**Arabinose operon regulatory protein (araC), Escherichia coli**

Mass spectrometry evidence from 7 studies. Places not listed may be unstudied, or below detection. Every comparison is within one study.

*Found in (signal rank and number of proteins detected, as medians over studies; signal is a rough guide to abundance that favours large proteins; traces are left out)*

- cultured cells — #1200 of 2300 (5 studies, 240 to 1600)
- cultured cells (Escherichia coli with Escherichia virus T7) — #1900 of 2700 (1 study)

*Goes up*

- Escherichia coli BLR(DE3) cells grown in Luria Bertani broth; stationary phase (22 h) vs exponential phase (3 h): 9.2x (n=5)

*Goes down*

- Escherichia coli ATCC 25922 grown to early stationary phase in Mueller-Hinton broth; nitroxoline-resistant mutant M7 vs wild type: 2x (n=4)
- Escherichia coli ATCC 25922 grown to early stationary phase in Mueller-Hinton broth; nitroxoline-resistant mutant M10 vs wild type: 1.7x (n=4)
- Escherichia coli ATCC 25922 cells grown in LB to early stationary phase; corramycin (0.125x MIC) vs DMSO: 2.1x (n=4)
- Escherichia coli BW25113 cells grown in Mueller Hinton broth, exponential phase; tolC ybjP double deletion vs wild type, exponential phase: 1.9x (n=3)